# Homo sapiens Diphthine methyl ester synthase (DPH5) (entries 1 to 208 of 417)

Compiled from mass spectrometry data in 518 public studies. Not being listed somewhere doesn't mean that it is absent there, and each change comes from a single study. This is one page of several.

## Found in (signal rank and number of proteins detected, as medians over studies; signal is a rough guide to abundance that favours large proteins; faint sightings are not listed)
SW1463 cells: #610 of 8600 (1 study)
2-cell embryo: #700 of 6100 (1 study)
germinal vesicle oocytes: #730 of 6000 (1 study)
SCaBER cells: #830 of 5400 (1 study)
blastocyst: #940 of 5800 (1 study)
Ishikawa cells: #1100 of 6800 (1 study)
hematopoietic stem cells: #970 of 3500 (1 study)
Hs 578T cells: #1300 of 5500 (1 study)
EGI-1 cells: #1400 of 5800 (1 study)
MAST109 cells: #1800 of 8700 (1 study)
Flp-In 293 cells: #1700 of 7700 (1 study)
Mast97 cells: #1800 of 8700 (1 study)
A1847 cells: #1300 of 4400 (1 study)
microglia: #1700 of 7200 (1 study)
SaOS-2 cells: #1500 of 5400 (2 studies, 1400 to 1600)
imBMEP-A cells: #1200 of 3500 (1 study)
IMR-90 cells: #1800 of 7500 (1 study)
KCNR cells: #2000 of 8700 (1 study)
lentoid bodies: #2000 of 8700 (1 study)
SU-DIPGXIII cells: #1200 of 2600 (1 study)
lymphoma cell lines: #2200 of 9100 (1 study)
BLM cells: #2100 of 7700 (1 study)
HMC3 cells: #2200 of 8200 (1 study)
SK-N-BE(2)-C cells: #1700 of 4700 (1 study)
QBI-293 cells: #2100 of 7000 (1 study)
neuroblastoma cells: #1500 of 3800 (1 study)
BE(2)-C cells: #1900 of 5400 (2 studies, 960 to 2800)
OECM-1 cells: #2200 of 6700 (1 study)
Huh7 xenograft tumor (Homo sapiens with Mus musculus): #1800 of 4400 (1 study)
H4 neuroglioma cells: #1600 of 3500 (1 study)
JHOC-5 cells: #2200 of 6900 (2 studies, 1700 to 2700)
A431/CCKBR cells: #1600 of 3500 (1 study)
SGBS preadipocytes: #1400 of 2600 (1 study)
GP2d cells: #2200 of 6200 (1 study)
SK-MEL-2 cells: #2300 of 6600 (1 study)
NT2-D1 cells: #2000 of 4800 (1 study)
neural progenitor cells: #2500 of 7500 (2 studies, 2200 to 2700)
MEG-01 cells: #2500 of 7400 (1 study)
induced pluripotent stem cells: #2600 of 7800 (11 studies, middle half 2400 to 3200)
iPSC-derived cardiac cells: #2400 of 6800 (1 study)
DAOY cells: #2300 of 5900 (2 studies, 1900 to 2600)
embryonic stem cells: #2800 of 9000 (3 studies, 2700 to 3000)
DLD-1 cells: #2800 of 8900 (3 studies, 1600 to 4200)
MelJuSo cells: #2500 of 6700 (1 study)
A431 cells: #2400 of 6200 (4 studies, 1500 to 5000)
A673 cells: #2400 of 6300 (1 study)
ChiPS4 cells: #1900 of 3900 (1 study)
HEK293T cells: #2300 of 5600 (38 studies, middle half 2000 to 2800)
KYSE-270 cells: #2800 of 8300 (1 study)
HMy2.C1R cells: #2700 of 7700 (1 study)
U2OS cells: #2500 of 6500 (14 studies, middle half 2100 to 3100)
RS4;11 cells: #2300 of 5800 (1 study)
HEK293 Flp-In cells: #2800 of 8400 (1 study)
prostate tumor orthograft (Homo sapiens with Mus musculus): #1600 of 2700 (1 study)
umbilical vein endothelial cells: #2400 of 5900 (3 studies, 1900 to 3900)
LUHMES cells: #2100 of 4700 (2 studies, 1900 to 2300)
Caki-1 cells: #1500 of 2200 (1 study)
SK-N-BE(2) cells (Homo sapiens with Human alphaherpesvirus 3): #2300 of 5600 (1 study)
UT-7 cells: #2400 of 5900 (1 study)
RD cells (Homo sapiens with Enterovirus A71): #1600 of 2600 (1 study)
HAP1 cells: #2600 of 7100 (11 studies, middle half 1900 to 3200)
HFFF-TERT fibroblasts (Homo sapiens with human cytomegalovirus): #2400 of 5800 (1 study)
iPSC-derived neuronal cells: #2800 of 7600 (1 study)
stem cell-derived cerebral organoids: #2300 of 5600 (1 study)
LNCaP AI cells: #2600 of 6700 (1 study)
HL-60 cells: #2400 of 5800 (2 studies, 2100 to 2700)
K562 cells: #2500 of 6200 (17 studies, middle half 2200 to 2900)
GAMG cells: #2700 of 7000 (2 studies, 2500 to 2800)
liver spheroids: #2500 of 5900 (1 study)
LM3 cells: #2300 of 5300 (1 study)
mammary epithelial and breast cancer cell lines: #2100 of 4300 (1 study)
RC-K8 cells: #2900 of 7800 (1 study)
LNCaP cells: #2600 of 6100 (6 studies, 1400 to 2800)
H1299 cells: #2800 of 7300 (3 studies, 2600 to 4600)
SNU-387 cells: #2600 of 6300 (2 studies, 1000 to 4200)
UM-UC-3 cells: #2400 of 5200 (1 study)
Ramos cells: #2500 of 5500 (4 studies, 1400 to 2800)
HEK293 cells: #2800 of 7000 (31 studies, middle half 1900 to 3500)
pancreatic cancer cells: #2800 of 7000 (2 studies, 790 to 4800)
T2 cells: #2300 of 4700 (1 study)
RCC4 cells: #2700 of 6300 (1 study)
LPS141 cells: #2800 of 6600 (1 study)
melanoma cells: #2900 of 7400 (1 study)
SD-1 cells: #2600 of 5700 (1 study)
U-87 MG cells: #3000 of 7900 (2 studies, 2100 to 4000)
GSC456 glioblastoma stem cells: #2900 of 7000 (1 study)
1321N1 cells: #3600 of 11000 (1 study)
HEL92.1.7 cells: #2700 of 5800 (1 study)
NIH:OVCAR-3 cells: #2500 of 4900 (1 study)
NCI-H838 cells: #2000 of 3100 (1 study)
MO3.13 cells: #2000 of 3200 (1 study)
H9 embryonic stem cells: #2400 of 4600 (1 study)
embryoid bodies: #3000 of 7200 (1 study)
SK-OV-3 cells: #2500 of 4900 (2 studies, 2200 to 2700)
RKO cells: #3000 of 7000 (5 studies, 2400 to 4700)
143B cells: #2400 of 4500 (1 study)
PEER cells: #2100 of 3400 (1 study)
HaCaT cells: #3400 of 9000 (2 studies, 3200 to 3500)
T-ALL cells: #3100 of 7500 (1 study)
LM2 cells: #3000 of 7100 (1 study)
OVCAR-8 cells: #2800 of 6300 (2 studies, 2800 to 2900)
hepatocyte spheroids: #2200 of 3700 (1 study)
HT-1080 cells: #2900 of 6600 (4 studies, 1600 to 3500)
CCRF-CEM cells: #2200 of 3600 (1 study)
ES-2 cells: #2500 of 4800 (1 study)
midbrain organoids: #2900 of 6300 (1 study)
cancer cell lines: #3000 of 6600 (1 study)
N/TERT keratinocytes: #2500 of 4700 (1 study)
low-grade serous ovarian cancer cells: #2100 of 3400 (1 study)
HEK293A cells: #2400 of 4400 (1 study)
glioblastoma cells: #2700 of 5400 (4 studies, 1700 to 4500)
SW620 cells: #3200 of 7300 (2 studies, 2300 to 4000)
MDA-MB-468 cells: #3500 of 8800 (2 studies, 3400 to 3500)
A549-hACE2 cells (Homo sapiens with Severe acute respiratory syndrome coronavirus 2): #3100 of 6700 (1 study)
HUVEC: #3400 of 8500 (3 studies, 2700 to 5000)
P12-ICHIKAWA cells: #2200 of 3300 (1 study)
MIA PaCa-2 cells: #2900 of 6100 (8 studies, middle half 2100 to 3300)
KG-1 cells: #2900 of 6000 (1 study)
BT-474 cells: #2900 of 6100 (3 studies, 1700 to 3900)
SK-MEL-28 cells: #4000 of 11000 (1 study)
A549-ACE2 cells: #2900 of 5700 (3 studies, 2100 to 3200)
iPSC-derived cardiomyocyte differentiation culture: #2500 of 4400 (1 study)
iPSC-derived myoblasts: #2900 of 5700 (1 study)
LS180 cells: #4000 of 11000 (1 study)
pancreatic stellate cells: #2500 of 4200 (1 study)
NCI-H1568 cells: #3300 of 7200 (1 study)
Jurkat cells: #3200 of 6700 (12 studies, middle half 2900 to 3700)
MCF10A cells: #3300 of 7400 (3 studies, 3200 to 4000)
foreskin fibroblasts: #3300 of 7200 (1 study)
22Rv1 cells: #3100 of 6300 (4 studies, 2200 to 3500)
KURAMOCHI cells: #2800 of 5100 (1 study)
T cells: #2600 of 4400 (1 study)
A549-hACE2 cells: #3200 of 6700 (1 study)
RPE1 cells: #2800 of 5100 (2 studies, 2100 to 3500)
cardiac organoids: #3200 of 6600 (1 study)
KARPAS-45 cells: #2300 of 3400 (1 study)
dermal microvascular endothelial cells: #3200 of 6500 (1 study)
A549-ACE2 cells (Homo sapiens with Severe acute respiratory syndrome coronavirus 2): #3000 of 5700 (3 studies, 2100 to 3000)
1BR3-hTERT cells: #3400 of 7400 (1 study)
MOLT-4 cells: #3000 of 5600 (2 studies, 2800 to 3100)
SK-N-BE(2) cells: #3200 of 6600 (2 studies, 2500 to 3900)
iPSC-derived midbrain dopaminergic neurons: #3300 of 6800 (2 studies, 2700 to 3900)
skin organoid epidermis: #3300 of 7100 (1 study)
H4 cells: #2900 of 5100 (1 study)
differentiated neural progenitor cells: #3100 of 5900 (1 study)
SK-HEP-1 cells: #2400 of 3600 (1 study)
trophectoderm-like cells: #3700 of 8600 (1 study)
prostate cancer cells: #3700 of 8400 (2 studies, 2900 to 4400)
left ventricle: #3300 of 6700 (2 studies, 2400 to 4100)
OVSAHO cells: #2800 of 5000 (1 study)
T24 cells: #3500 of 7700 (2 studies, 3100 to 3900)
NALM-6 cells: #3600 of 8100 (1 study)
SUM159PT cells: #3000 of 5500 (3 studies, 2700 to 3100)
induced neurons: #3500 of 7600 (3 studies, 2300 to 5200)
mesenchymal stem cells: #3400 of 6900 (2 studies, 2300 to 4400)
organotypic epidermis: #3400 of 6700 (1 study)
PC-3 cells: #3500 of 7200 (6 studies, 2900 to 4400)
HBEC3-KT cells: #2800 of 4600 (1 study)
HPNE cells: #2900 of 4900 (1 study)
colon organoids: #3600 of 7500 (1 study)
U1 cells (Homo sapiens with Human immunodeficiency virus 1): #3300 of 6400 (1 study)
A549 cells (Homo sapiens with Influenza A virus): #3500 of 7300 (2 studies, 3100 to 3900)
HCT116 cells: #3400 of 6700 (19 studies, middle half 2700 to 3800)
keratinocytes: #2700 of 4200 (1 study)
mobilized peripheral blood CD34+ cells: #3800 of 8300 (1 study)
A549-ACE2 cells (Homo sapiens with Severe acute respiratory syndrome-related coronavirus): #3100 of 5700 (1 study)
colon cancer cells: #3200 of 6100 (1 study)
HepG2 cells: #3700 of 7700 (13 studies, middle half 2900 to 4500)
K029A cells: #3300 of 6300 (1 study)
MOLM-13 cells: #3600 of 7600 (2 studies, 3300 to 3900)
JJN-3 cells: #3800 of 8400 (1 study)
bone marrow mesenchymal stem cells: #3500 of 7100 (1 study)
SK-MEL-147 cells: #3800 of 8000 (1 study)
HEK293T cells (Homo sapiens with Severe acute respiratory syndrome coronavirus 2): #3100 of 5200 (1 study)
iPSC-derived neurons: #3500 of 6800 (4 studies, 2400 to 4100)
SKOV3-IP1 cells: #3400 of 6300 (1 study)
A549 cells: #3600 of 7300 (17 studies, middle half 3200 to 4100)
pluripotent stem cell-derived neurons: #2700 of 4100 (1 study)
THP-1 cells (Homo sapiens with Semliki Forest virus): #3000 of 4900 (1 study)
PSN1 cells: #4000 of 8900 (1 study)
hTERT RPE-1 cells: #3600 of 7100 (3 studies, 2500 to 4800)
neural stem cells: #3900 of 8400 (2 studies, 3200 to 4700)
LP-1 cells: #3900 of 8100 (1 study)
PLB-985 cells: #3300 of 5900 (1 study)
COR-L24 cells: #4000 of 8500 (1 study)
iPSC-derived cardiomyocytes: #4000 of 8600 (2 studies, 3200 to 4900)
iPSC-derived astrocytes (Homo sapiens with JC polyomavirus): #3800 of 7600 (1 study)
T-REx-293 cells: #3700 of 7100 (2 studies, 3500 to 3800)
Kasumi-1 cells: #3100 of 5000 (2 studies, 2600 to 3600)
Panc-1 cells: #3700 of 7200 (4 studies, 3500 to 4300)
kidney tubulointerstitium: #3600 of 6800 (1 study)
BJ-5ta cells: #3500 of 6400 (1 study)
THP-1 cells: #3400 of 6100 (7 studies, 1600 to 4100)
Merkel cell carcinoma xenograft tumor (Homo sapiens with Mus musculus): #4500 of 11000 (1 study)
glioma stem cells: #4100 of 8500 (2 studies, 3300 to 4900)
pleura: #3300 of 5500 (1 study)
iPSC-derived midbrain progenitor cells: #3600 of 6700 (1 study)
KG-1a cells: #3400 of 6000 (1 study)
bone marrow plasma cells: #3400 of 5900 (1 study)
MDA-MB-231 cells: #3400 of 5900 (15 studies, middle half 2600 to 4100)
H460 cells: #3600 of 6500 (1 study)
cerebral organoids: #3800 of 7200 (4 studies, 3500 to 4400)
dental pulp stem cells: #2900 of 4400 (1 study)
placenta barrier model: #3700 of 7000 (1 study)
A375 cells: #3500 of 6000 (10 studies, middle half 3100 to 3900)
NCI-H1975 cells: #4000 of 7900 (1 study)
osteosarcoma cells: #3800 of 7100 (1 study)
A549 cells (Homo sapiens with Simian adenovirus Y25 with Severe acute respiratory syndrome coronavirus 2): #3600 of 6400 (1 study)